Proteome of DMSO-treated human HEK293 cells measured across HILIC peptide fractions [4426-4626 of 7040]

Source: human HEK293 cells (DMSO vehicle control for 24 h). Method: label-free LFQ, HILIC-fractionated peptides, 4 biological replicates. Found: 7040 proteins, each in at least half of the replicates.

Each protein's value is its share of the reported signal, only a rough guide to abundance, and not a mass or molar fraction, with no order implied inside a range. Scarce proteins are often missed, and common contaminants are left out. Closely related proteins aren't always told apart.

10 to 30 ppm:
- ABCC5, ATP-binding cassette sub-family C member 5
- ACBD6, Acyl-CoA-binding domain-containing protein 6
- ACTBL2, Beta-actin-like protein 2
- ADGRL2, Adhesion G protein-coupled receptor L2
- ADIPOR2, Adiponectin receptor protein 2
- APAF1, Apoptotic protease-activating factor 1
- APLP2, Amyloid beta precursor like protein 2
- ARAP1, Arf-GAP with Rho-GAP domain, ANK repeat and PH domain-containing protein 1
- ARG2, Arginase-2, mitochondrial
- ARHGAP21, Rho GTPase-activating protein 21
- ARHGAP5, Rho GTPase-activating protein 5
- ARRB1, Beta-arrestin-1
- ASS1, Argininosuccinate synthase
- ATPAF1, ATP synthase mitochondrial F1 complex assembly factor 1
- BAG4, BAG family molecular chaperone regulator 4
- BORCS5, BLOC-1-related complex subunit 5
- BPGM, Bisphosphoglycerate mutase
- BRAP, BRCA1-associated protein
- BRD1, Bromodomain-containing protein 1
- BRD8, Bromodomain-containing protein 8
- C15orf39, Uncharacterized protein C15orf39
- CARMIL1, F-actin-uncapping protein LRRC16A
- CASKIN1, Caskin-1
- CCDC117, Coiled-coil domain-containing protein 117
- CDC42BPB, Serine/threonine-protein kinase MRCK beta
- CDK16, Cyclin-dependent kinase 16
- CHEK2, Serine/threonine-protein kinase Chk2
- CLGN, Calmegin
- CNPY4, Protein canopy homolog 4
- COG5, Conserved oligomeric Golgi complex subunit 5
- COG6, Conserved oligomeric Golgi complex subunit 6
- COX11, Cytochrome c oxidase assembly protein COX11, mitochondrial
- CPNE2, Copine-2
- DCLRE1A, DNA cross-link repair 1A protein
- DDHD2, Triacylglycerol hydrolase DDHD2
- DDX31, ATP-dependent DNA helicase DDX31
- DENND4C, DENN domain-containing protein 4C
- DEPDC7, DEP domain-containing protein 7
- DHX34, Probable ATP-dependent RNA helicase DHX34
- DIAPH3, Protein diaphanous homolog 3
- DIS3L2, DIS3-like exonuclease 2
- DPM3, Dolichol-phosphate mannosyltransferase subunit 3
- DUSP12, Dual specificity protein phosphatase 12
- DYRK1A, Dual specificity tyrosine-phosphorylation-regulated kinase 1A
- EDRF1, Erythroid differentiation-related factor 1
- EHBP1, EH domain-binding protein 1
- ELMO2, Engulfment and cell motility protein 2
- ENDOD1, Endonuclease domain-containing 1 protein
- ERAP2, Endoplasmic reticulum aminopeptidase 2
- ERMP1, Endoplasmic reticulum metallopeptidase 1
- EXO1, Exonuclease 1
- FAM83D, Protein FAM83D
- FAM8A1, Protein FAM8A1
- FAS, Tumor necrosis factor receptor superfamily member 6
- FBXO30, F-box only protein 30
- FBXO38, F-box only protein 38
- FTL, Ferritin light chain
- FYCO1, FYVE and coiled-coil domain-containing protein 1
- GCFC2, Intron Large complex component GCFC2
- GEMIN7, Gem-associated protein 7
- GIT2, ARF GTPase-activating protein GIT2
- GLB1L2, Beta-galactosidase-1-like protein 2
- GNAI1, Guanine nucleotide-binding protein G(i) subunit alpha-1
- GNB4, Guanine nucleotide-binding protein subunit beta-4
- GRK6, G protein-coupled receptor kinase 6
- GSK3B, Glycogen synthase kinase-3 beta
- GTF2H3, General transcription factor IIH subunit 3
- HAUS1, HAUS augmin-like complex subunit 1
- HMOX1, Heme oxygenase 1
- HOXA10, Homeobox protein Hox-A10
- HPS3, BLOC-2 complex member HPS3
- HS2ST1, Heparan sulfate 2-O-sulfotransferase 1
- HSPA2, Heat shock-related 70 kDa protein 2
- ILRUN, Protein ILRUN
- ING5, Inhibitor of growth protein 5
- INTS8, Integrator complex subunit 8
- IRF2BPL, Probable E3 ubiquitin-protein ligase IRF2BPL
- IRF3, Interferon regulatory factor 3
- ITPRID2, Protein ITPRID2
- ITPRIPL1, Inositol 1,4,5-trisphosphate receptor-interacting protein-like 1
- KAT2A, Histone acetyltransferase KAT2A
- KCNAB2, Voltage-gated potassium channel subunit beta-2
- KIF3A, Kinesin-like protein KIF3A
- KMT2D, Histone-lysine N-methyltransferase 2D
- LIMD1, LIM domain-containing protein 1
- LMAN2L, VIP36-like protein
- MACO1, Macoilin
- MAN1A2, Mannosyl-oligosaccharide 1,2-alpha-mannosidase IB
- MAP2K5, Dual specificity mitogen-activated protein kinase kinase 5
- MAP2K6, Dual specificity mitogen-activated protein kinase kinase 6
- MARS2, Methionine--tRNA ligase, mitochondrial
- MBOAT2, Membrane-bound glycerophospholipid O-acyltransferase 2
- MINDY3, Ubiquitin carboxyl-terminal hydrolase MINDY-3
- MPP1, 55 kDa erythrocyte membrane protein
- MRM1, rRNA methyltransferase 1, mitochondrial
- MRPS18C, Small ribosomal subunit protein bS18m
- MRS2, Magnesium transporter MRS2 homolog, mitochondrial
- MTF2, Metal-response element-binding transcription factor 2
- MTFR1, Mitochondrial fission regulator 1
- MTMR1, Phosphatidylinositol-3-phosphate phosphatase MTMR1
- MTMR2, Phosphatidylinositol-3,5-bisphosphate 3-phosphatase MTMR2
- MTNAP1, Mitochondrial nucleoid-associated protein 1
- NFIC, Nuclear factor 1 C-type
- NFYC, Nuclear transcription factor Y subunit gamma
- NOL8, Nucleolar protein 8
- NUMB, Protein numb homolog
- ODR4, Protein odr-4 homolog
- OFD1, Centriole and centriolar satellite protein OFD1
- OXR1, Oxidation resistance protein 1
- PALM2AKAP2, PALM2-AKAP2 fusion protein
- PAXIP1, PAX-interacting protein 1
- PCDH7, Protocadherin-7
- PFKFB3, 6-phosphofructo-2-kinase/fructose-2,6-bisphosphatase 3
- PGGT1B, Geranylgeranyl transferase type-1 subunit beta
- PHKG2, Phosphorylase b kinase gamma catalytic chain, liver/testis isoform
- PLXNA1, Plexin-A1
- POLE2, DNA polymerase epsilon subunit 2
- PPP1R11, E3 ubiquitin-protein ligase PPP1R11
- PPP3CB, Serine/threonine-protein phosphatase 2B catalytic subunit beta isoform
- PPP4R1, Serine/threonine-protein phosphatase 4 regulatory subunit 1
- PRDM10, PR domain zinc finger protein 10
- PRKD1, Serine/threonine-protein kinase D1
- PROSER1, Proline and serine-rich protein 1
- PROSER2, Proline and serine-rich protein 2
- PSMG4, Proteasome assembly chaperone 4
- RAB13, Ras-related protein Rab-13
- RAB2B, Ras-related protein Rab-2B
- RADX, RPA-related protein RADX
- RAP2B, Ras-related protein Rap-2b
- RARS2, Probable arginine--tRNA ligase, mitochondrial
- RBM38/RBM24, RNA-binding protein 38
- RECQL4, ATP-dependent DNA helicase Q4
- RFTN1, Raftlin
- RHBDD2, Rhomboid domain-containing protein 2
- RIOX2, Ribosomal oxygenase 2
- RMND1, Required for meiotic nuclear division protein 1 homolog
- RMND5A, E3 ubiquitin-protein transferase RMND5A
- SACS, Sacsin
- SATB1, DNA-binding protein SATB1
- SATB2, DNA-binding protein SATB2
- SCRN2, Secernin-2
- SDR39U1, Epimerase family protein SDR39U1
- SELENOF, Selenoprotein F
- SEPHS2, Selenide, water dikinase 2
- SETDB1, Histone-lysine N-methyltransferase SETDB1
- SLC2A1, Solute carrier family 2, facilitated glucose transporter member 1
- SLC30A6, Zinc transporter 6
- SLC30A9, Proton-coupled zinc antiporter SLC30A9, mitochondrial
- SLC35F6, Solute carrier family 35 member F6
- SMARCA1, SWI/SNF-related matrix-associated actin-dependent regulator of chromatin subfamily A member 1
- SMARCA2, SWI/SNF-related matrix-associated actin-dependent regulator of chromatin subfamily A member 2
- SNF8, Vacuolar-sorting protein SNF8
- SNX30, Sorting nexin-30
- SPAG1, Sperm-associated antigen 1
- SPATS2, Spermatogenesis-associated serine-rich protein 2
- SPC25, Kinetochore protein Spc25
- STAG1, Cohesin subunit SA-1
- STAU2, Double-stranded RNA-binding protein Staufen homolog 2
- SYNJ2, Synaptojanin-2
- TAF7, Transcription initiation factor TFIID subunit 7
- TAMM41, Phosphatidate cytidylyltransferase, mitochondrial
- TBCC, Tubulin-specific chaperone C
- TCEAL1, Transcription elongation factor A protein-like 1
- TMEM209, Transmembrane protein 209
- TMEM245, Transmembrane protein 245
- TMUB1, Transmembrane and ubiquitin-like domain-containing protein 1
- TNRC6B, Trinucleotide repeat-containing gene 6B protein
- TONSL, Tonsoku-like protein
- TOPBP1, DNA topoisomerase 2-binding protein 1
- TRAPPC12, Trafficking protein particle complex subunit 12
- TRIAP1, TP53-regulated inhibitor of apoptosis 1
- TRIO, Triple functional domain protein
- TRPS1, Zinc finger transcription factor Trps1
- TUBGCP4, Gamma-tubulin complex component 4
- TUT7, Terminal uridylyltransferase 7
- UACA, Uveal autoantigen with coiled-coil domains and ankyrin repeats
- UBE2J1, Ubiquitin-conjugating enzyme E2 J1
- UBIAD1, UbiA prenyltransferase domain-containing protein 1
- UBR2, E3 ubiquitin-protein ligase UBR2
- USP34, Ubiquitin carboxyl-terminal hydrolase 34
- UVRAG, UV radiation resistance-associated gene protein
- VEZF1, Vascular endothelial zinc finger 1
- VPS35L, VPS35 endosomal protein-sorting factor-like
- VTI1B, Vesicle transport through interaction with t-SNAREs homolog 1B
- WDR91, WD repeat-containing protein 91
- WIPF3, WAS/WASL-interacting protein family member 3
- WIPI2, WD repeat domain phosphoinositide-interacting protein 2
- YIF1A, Protein YIF1A
- YIF1B, Protein YIF1B
- ZC3H7A, Zinc finger CCCH domain-containing protein 7A
- ZGPAT, Zinc finger CCCH-type with G patch domain-containing protein
- ZKSCAN1, Zinc finger protein with KRAB and SCAN domains 1
- ZMYND8, MYND-type zinc finger-containing chromatin reader ZMYND8
- ZNF512B, Zinc finger protein 512B
- ZNF544, Zinc finger protein 544
- ZNF592, Zinc finger protein 592
- ZNF608, Zinc finger protein 608
- ZNF706, Zinc finger protein 706
- ZNF746, Zinc finger protein 746
- ZNF8, Zinc finger protein 8
- ZNHIT2, Zinc finger HIT domain-containing protein 2